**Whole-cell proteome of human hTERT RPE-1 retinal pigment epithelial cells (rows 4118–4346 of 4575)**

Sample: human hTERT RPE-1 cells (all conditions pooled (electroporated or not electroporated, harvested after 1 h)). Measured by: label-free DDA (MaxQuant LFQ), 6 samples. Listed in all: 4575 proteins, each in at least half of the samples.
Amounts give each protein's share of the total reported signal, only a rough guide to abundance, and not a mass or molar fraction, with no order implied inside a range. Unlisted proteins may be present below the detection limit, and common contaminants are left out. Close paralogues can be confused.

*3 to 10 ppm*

| gene name | protein id | protein |
| --- | --- | --- |
| AACS | Q86V21 | Acetoacetyl-CoA synthetase |
| ACSF3 | Q4G176 | Malonate--CoA ligase ACSF3, mitochondrial |
| ADGRE5 | P48960 | Adhesion G protein-coupled receptor E5 |
| AGA | P20933 | N(4)-(beta-N-acetylglucosaminyl)-L-asparaginase |
| AKAP13 | Q12802 | A-kinase anchor protein 13 |
| AKT2 | P31751 | RAC-beta serine/threonine-protein kinase |
| AKT3 | Q9Y243 | RAC-gamma serine/threonine-protein kinase |
| AMDHD2 | Q9Y303 | N-acetylglucosamine-6-phosphate deacetylase |
| ANK2 | Q01484 | Ankyrin-2 |
| ANKRD44 | Q8N8A2 | Serine/threonine-protein phosphatase 6 regulatory ankyrin repeat subunit B |
| ANO6 | Q4KMQ2 | Anoctamin-6 |
| APTX | Q7Z2E3 | Aprataxin |
| ARHGAP12 | Q8IWW6 | Rho GTPase-activating protein 12 |
| ARHGEF40 | Q8TER5 | Rho guanine nucleotide exchange factor 40 |
| ARID2 | Q68CP9 | AT-rich interactive domain-containing protein 2 |
| ARMCX2 | Q7L311 | Armadillo repeat-containing X-linked protein 2 |
| ARMH3 | Q5T2E6 | Armadillo-like helical domain-containing protein 3 |
| ARSB | P15848 | Arylsulfatase B |
| ATF2 | P15336 | Cyclic AMP-dependent transcription factor ATF-2 |
| ATG9A | Q7Z3C6 | Autophagy-related protein 9A |
| AURKB | Q96GD4 | Aurora kinase B |
| BARGIN/SH3BP1 | Q6ZT62 | Bargin |
| BCL9L | Q86UU0 | B-cell CLL/lymphoma 9-like protein |
| BLOC1S5 | Q8TDH9 | Biogenesis of lysosome-related organelles complex 1 subunit 5 |
| BLTP3B | A0JNW5 | Bridge-like lipid transfer protein family member 3B |
| BOLA1 | Q9Y3E2 | BolA-like protein 1 |
| BORCS7 | Q96B45 | BLOC-1-related complex subunit 7 |
| BUD13 | Q9BRD0 | BUD13 homolog |
| C2CD5 | Q86YS7 | C2 domain-containing protein 5 |
| CAAP1 | Q9H8G2 | Caspase activity and apoptosis inhibitor 1 |
| CAMK4 | Q16566 | Calcium/calmodulin-dependent protein kinase type IV |
| CCDC91 | Q7Z6B0 | Coiled-coil domain-containing protein 91 |
| CCNH | P51946 | Cyclin-H |
| CDC45 | O75419 | Cell division control protein 45 homolog |
| CEBPB | P17676 | CCAAT/enhancer-binding protein beta |
| CEP41 | Q9BYV8 | Centrosomal protein of 41 kDa |
| CHPF | Q8IZ52 | Chondroitin sulfate synthase 2 |
| CIAO2A | Q9H5X1 | Cytosolic iron-sulfur assembly component 2A |
| CLCC1 | Q96S66 | Chloride channel CLIC-like protein 1 |
| CLN5 | O75503 | Bis(monoacylglycero)phosphate synthase CLN5 |
| COG2 | Q14746 | Conserved oligomeric Golgi complex subunit 2 |
| COG4 | Q9H9E3 | Conserved oligomeric Golgi complex subunit 4 |
| COL8A1 | P27658 | Collagen alpha-1(VIII) chain |
| CPEB4 | Q17RY0 | Cytoplasmic polyadenylation element-binding protein 4 |
| CPNE2 | Q96FN4 | Copine-2 |
| CPS1 | P31327 | Carbamoyl-phosphate synthase [ammonia], mitochondrial |
| CRNKL1 | Q9BZJ0 | Crooked neck-like protein 1 |
| CUEDC2 | Q9H467 | CUE domain-containing protein 2 |
| CUSTOS | Q96C57 | Protein CUSTOS |
| CYP20A1 | Q6UW02 | Cytochrome P450 20A1 |
| DCAKD | Q8WVC6 | Dephospho-CoA kinase domain-containing protein |
| DDX41 | Q9UJV9 | Probable ATP-dependent RNA helicase DDX41 |
| DGKZ | Q13574 | Diacylglycerol kinase zeta |
| DHRS4/DHRS4L1 | Q9BTZ2 | Dehydrogenase/reductase SDR family member 4 |
| DNAJB2 | P25686 | DnaJ homolog subfamily B member 2 |
| DOK1 | Q99704 | Docking protein 1 |
| DPH6 | Q7L8W6 | Diphthine--ammonia ligase |
| DUSP23 | Q9BVJ7 | Dual specificity protein phosphatase 23 |
| DVL2 | O14641 | Segment polarity protein dishevelled homolog DVL-2 |
| EHMT1 | Q9H9B1 | Histone-lysine N-methyltransferase EHMT1 |
| ELP3 | Q9H9T3 | Elongator complex protein 3 |
| EPN2 | O95208 | Epsin-2 |
| ERCC4 | Q92889 | DNA repair endonuclease XPF |
| FAM120B | Q96EK7 | Constitutive coactivator of peroxisome proliferator-activated receptor gamma |
| FAM20B | O75063 | Glycosaminoglycan xylosylkinase |
| FARP1 | Q9Y4F1 | FERM, ARHGEF and pleckstrin domain-containing protein 1 |
| FARS2 | O95363 | Phenylalanine--tRNA ligase, mitochondrial |
| FBLN1 | P23142 | Fibulin-1 |
| FHL1 | Q13642 | Four and a half LIM domains protein 1 |
| FMNL2 | Q96PY5 | Formin-like protein 2 |
| FOXP1 | Q9H334 | Forkhead box protein P1 |
| FOXRED1 | Q96CU9 | FAD-dependent oxidoreductase domain-containing protein 1 |
| FRMD6 | Q96NE9 | FERM domain-containing protein 6 |
| FRMD8 | Q9BZ67 | FERM domain-containing protein 8 |
| FYTTD1 | Q96QD9 | UAP56-interacting factor |
| GALK2 | Q01415 | N-acetylgalactosamine kinase |
| GAS6 | Q14393 | Growth arrest-specific protein 6 |
| GCC2 | Q8IWJ2 | GRIP and coiled-coil domain-containing protein 2 |
| GCDH | Q92947 | Glutaryl-CoA dehydrogenase, mitochondrial |
| GCLC | P48506 | Glutamate--cysteine ligase catalytic subunit |
| GET4 | Q7L5D6 | Golgi to ER traffic protein 4 homolog |
| GGA2 | Q9UJY4 | ADP-ribosylation factor-binding protein GGA2 |
| GNAI1 | P63096 | Guanine nucleotide-binding protein G(i) subunit alpha-1 |
| GPATCH11 | Q8N954 | G patch domain-containing protein 11 |
| GPT2 | Q8TD30 | Alanine aminotransferase 2 |
| GSPT2 | Q8IYD1 | Eukaryotic peptide chain release factor GTP-binding subunit ERF3B |
| HAUS4 | Q9H6D7 | HAUS augmin-like complex subunit 4 |
| HAX1 | O00165 | HCLS1-associated protein X-1 |
| HEATR3 | Q7Z4Q2 | HEAT repeat-containing protein 3 |
| HIP1R | O75146 | Huntingtin-interacting protein 1-related protein |
| HLCS | P50747 | Biotin--protein ligase |
| HPS6 | Q86YV9 | BLOC-2 complex member HPS6 |
| HSDL1 | Q3SXM5 | Inactive hydroxysteroid dehydrogenase-like protein 1 |
| HSPA2 | P54652 | Heat shock-related 70 kDa protein 2 |
| HTT | P42858 | Huntingtin |
| IFIT1 | P09914 | Antiviral innate immune response effector IFIT1 |
| IMPACT | Q9P2X3 | Protein IMPACT |
| INPP1 | P49441 | Inositol polyphosphate 1-phosphatase |
| INTS1 | Q8N201 | Integrator complex subunit 1 |
| INTS13 | Q9NVM9 | Integrator complex subunit 13 |
| ISCA1 | Q9BUE6 | Iron-sulfur cluster assembly 1 homolog, mitochondrial |
| KATNB1 | Q9BVA0 | Katanin p80 WD40 repeat-containing subunit B1 |
| KCTD5 | Q9NXV2 | BTB/POZ domain-containing protein KCTD5 |
| KIAA0319L | Q8IZA0 | Dyslexia-associated protein KIAA0319-like protein |
| KIF15 | Q9NS87 | Kinesin-like protein KIF15 |
| KIF1C | O43896 | Kinesin-like protein KIF1C |
| KIF20A | O95235 | Kinesin-like protein KIF20A |
| KIF20B | Q96Q89 | Kinesin-like protein KIF20B |
| KIF22 | Q14807 | Kinesin-like protein KIF22 |
| KLF16 | Q9BXK1 | Krueppel-like factor 16 |
| KRI1 | Q8N9T8 | Protein KRI1 homolog |
| LARP6 | Q9BRS8 | La-related protein 6 |
| LGALS3BP | Q08380 | Galectin-3-binding protein |
| LRCH1 | Q9Y2L9 | Leucine-rich repeat and calponin homology domain-containing protein 1 |
| LSG1 | Q9H089 | Large subunit GTPase 1 homolog |
| MAB21L1/MAB21L2 | Q13394 | Putative nucleotidyltransferase MAB21L1 |
| MAN1A2 | O60476 | Mannosyl-oligosaccharide 1,2-alpha-mannosidase IB |
| MAPKAPK3 | Q16644 | MAP kinase-activated protein kinase 3 |
| MARK3 | P27448 | MAP/microtubule affinity-regulating kinase 3 |
| MCAT | Q8IVS2 | Malonyl-CoA-acyl carrier protein transacylase, mitochondrial |
| MECR | Q9BV79 | Enoyl-[acyl-carrier-protein] reductase, mitochondrial |
| MED14 | O60244 | Mediator of RNA polymerase II transcription subunit 14 |
| MED27 | Q6P2C8 | Mediator of RNA polymerase II transcription subunit 27 |
| METTL15 | A6NJ78 | 12S rRNA N(4)-cytidine methyltransferase METTL15 |
| METTL2B/METTL2A | Q6P1Q9 | tRNA N(3)-cytidine methyltransferase METTL2B |
| MFN1 | Q8IWA4 | Mitofusin-1 |
| MFN2 | O95140 | Mitofusin-2 |
| MIF4GD | A9UHW6 | MIF4G domain-containing protein |
| MIOS | Q9NXC5 | GATOR2 complex protein MIOS |
| MLKL | Q8NB16 | Mixed lineage kinase domain-like protein |
| MLLT1 | Q03111 | Protein ENL |
| MRTFB | Q9ULH7 | Myocardin-related transcription factor B |
| MTMR6 | Q9Y217 | Phosphatidylinositol-3,5-bisphosphate 3-phosphatase MTMR6 |
| MTRR | Q9UBK8 | Methionine synthase reductase |
| MYD88 | Q99836 | Myeloid differentiation primary response protein MyD88 |
| NCAPG2 | Q86XI2 | Condensin-2 complex subunit G2 |
| NEU1 | Q99519 | Sialidase-1 |
| NOA1 | Q8NC60 | Nitric oxide-associated protein 1 |
| NSRP1 | Q9H0G5 | Nuclear speckle splicing regulatory protein 1 |
| NUDT16 | Q96DE0 | U8 snoRNA-decapping enzyme |
| NUMBL | Q9Y6R0 | Numb-like protein |
| NUSAP1 | Q9BXS6 | Nucleolar and spindle-associated protein 1 |
| ORC2 | Q13416 | Origin recognition complex subunit 2 |
| OSBPL1A | Q9BXW6 | Oxysterol-binding protein-related protein 1 |
| OSBPL2 | E7ET92 | Oxysterol-binding protein |
| PARP2 | Q9UGN5 | Poly [ADP-ribose] polymerase 2 |
| PDE5A | O76074 | cGMP-specific 3',5'-cyclic phosphodiesterase |
| PEX13 | Q92968 | Peroxisomal membrane protein PEX13 |
| PFKFB4 | Q16877 | 6-phosphofructo-2-kinase/fructose-2,6-bisphosphatase 4 |
| PIAS1 | O75925 | E3 SUMO-protein ligase PIAS1 |
| PIGO | Q8TEQ8 | GPI ethanolamine phosphate transferase 3, catalytic subunit |
| PINX1/SOX7 | Q96BK5 | PIN2/TERF1-interacting telomerase inhibitor 1 |
| PITPNM1 | O00562 | Membrane-associated phosphatidylinositol transfer protein 1 |
| PKD2 | Q13563 | Polycystin-2 |
| PNPLA2 | Q96AD5 | Patatin-like phospholipase domain-containing protein 2 |
| POLR1B | Q9H9Y6 | DNA-directed RNA polymerase I subunit RPA2 |
| POLR1F | Q3B726 | DNA-directed RNA polymerase I subunit RPA43 |
| POLRMT | O00411 | DNA-directed RNA polymerase, mitochondrial |
| PPP1R21 | Q6ZMI0 | Protein phosphatase 1 regulatory subunit 21 |
| PSEN1 | P49768 | Presenilin-1 |
| PUS1 | Q9Y606 | Pseudouridylate synthase 1 homolog |
| QRSL1 | Q9H0R6 | Glutamyl-tRNA(Gln) amidotransferase subunit A, mitochondrial |
| RAB12 | Q6IQ22 | Ras-related protein Rab-12 |
| RAB24 | Q969Q5 | Ras-related protein Rab-24 |
| RAB27B | O00194 | Ras-related protein Rab-27B |
| RABEP1 | Q15276 | Rab GTPase-binding effector protein 1 |
| RABEPK | Q7Z6M1 | Rab9 effector protein with kelch motifs |
| RBCK1 | Q9BYM8 | RanBP-type and C3HC4-type zinc finger-containing protein 1 |
| RBM34 | P42696 | RNA-binding protein 34 |
| RBM38/RBM24 | Q9H0Z9 | RNA-binding protein 38 |
| RHOB | P62745 | Rho-related GTP-binding protein RhoB |
| RIGI | O95786 | Antiviral innate immune response receptor RIG-I |
| RNF213 | Q63HN8 | E3 ubiquitin-protein ligase RNF213 |
| RNF25 | Q96BH1 | E3 ubiquitin-protein ligase RNF25 |
| RNF31 | Q96EP0 | E3 ubiquitin-protein ligase RNF31 |
| RNGTT | O60942 | mRNA-capping enzyme |
| RPUSD4 | Q96CM3 | Pseudouridylate synthase RPUSD4, mitochondrial |
| RRP36 | Q96EU6 | Ribosomal RNA processing protein 36 homolog |
| SAP130 | Q9H0E3 | Histone deacetylase complex subunit SAP130 |
| SARM1 | Q6SZW1 | NAD(+) hydrolase SARM1 |
| SBF1 | O95248 | Myotubularin-related protein 5 |
| SCD5 | Q86SK9 | Stearoyl-CoA desaturase 5 |
| SDC4 | P31431 | Syndecan-4 |
| SERPINB1 | P30740 | Leukocyte elastase inhibitor |
| SIL1 | Q9H173 | Nucleotide exchange factor SIL1 |
| SIRT1 | Q96EB6 | NAD-dependent protein deacetylase sirtuin-1 |
| SIRT5 | Q9NXA8 | NAD-dependent protein deacylase sirtuin-5, mitochondrial |
| SIRT6 | Q8N6T7 | NAD-dependent protein deacylase sirtuin-6 |
| SLC38A10 | Q9HBR0 | Solute carrier family 38 member 10 |
| SLMAP | Q14BN4 | Sarcolemmal membrane-associated protein |
| SLX9 | Q9NSI2 | Ribosome biogenesis protein SLX9 homolog |
| SMARCAL1 | Q9NZC9 | SWI/SNF-related matrix-associated actin-dependent regulator of chromatin subfamily A-like protein 1 |
| SMC5 | Q8IY18 | Structural maintenance of chromosomes protein 5 |
| SPAG1 | Q07617 | Sperm-associated antigen 1 |
| SPOUT1 | Q5T280 | 28S rRNA (uridine-N(3))-methyltransferase |
| SPRY4 | Q9C004 | Protein sprouty homolog 4 |
| SPTBN2 | A0A087WYQ1 | Spectrin beta chain |
| SRC | P12931 | Proto-oncogene tyrosine-protein kinase Src |
| SRFBP1 | Q8NEF9 | Serum response factor-binding protein 1 |
| SYF2 | O95926 | Pre-mRNA-splicing factor SYF2 |
| SYNPO | Q8N3V7 | Synaptopodin |
| TAF6 | P49848 | Transcription initiation factor TFIID subunit 6 |
| TCEAL4 | Q96EI5 | Transcription elongation factor A protein-like 4 |
| TFE3 | P19532 | Transcription factor E3 |
| TFIP11 | Q9UBB9 | Tuftelin-interacting protein 11 |
| THADA | Q6YHU6 | tRNA (32-2'-O)-methyltransferase regulator THADA |
| THNSL1 | Q8IYQ7 | Threonine synthase-like 1 |
| THOC5 | Q13769 | THO complex subunit 5 |
| TMED1 | Q13445 | Transmembrane emp24 domain-containing protein 1 |
| TMEM11 | P17152 | Transmembrane protein 11, mitochondrial |
| TOR4A | Q9NXH8 | Torsin-4A |
| TRIM33 | Q9UPN9 | E3 ubiquitin-protein ligase TRIM33 |
| TRIT1 | Q9H3H1 | tRNA dimethylallyltransferase |
| TRRAP | Q9Y4A5 | Transformation/transcription domain-associated protein |
| TTC19 | Q6DKK2 | Tetratricopeptide repeat protein 19, mitochondrial |
| UEVLD | Q8IX04 | Ubiquitin-conjugating enzyme E2 variant 3 |
| USP48 | Q86UV5 | Ubiquitin carboxyl-terminal hydrolase 48 |
| UTP25 | Q68CQ4 | U3 small nucleolar RNA-associated protein 25 homolog |
| VCPIP1 | Q96JH7 | Deubiquitinating protein VCPIP1 |
| VEPH1 | Q14D04 | Ventricular zone-expressed PH domain-containing protein homolog 1 |
| VPS33B | Q9H267 | Vacuolar protein sorting-associated protein 33B |
| VPS36 | Q86VN1 | Vacuolar protein-sorting-associated protein 36 |
| WDR4 | P57081 | tRNA (guanine-N(7)-)-methyltransferase non-catalytic subunit WDR4 |
| WDR47 | O94967 | WD repeat-containing protein 47 |
| WDR70 | Q9NW82 | WD repeat-containing protein 70 |
| WRNIP1 | Q96S55 | ATPase WRNIP1 |
| YPEL5 | P62699 | Protein yippee-like 5 |
| ZFP91 | Q96JP5 | E3 ubiquitin-protein ligase ZFP91 |
| ZYG11B | Q9C0D3 | Protein zyg-11 homolog B |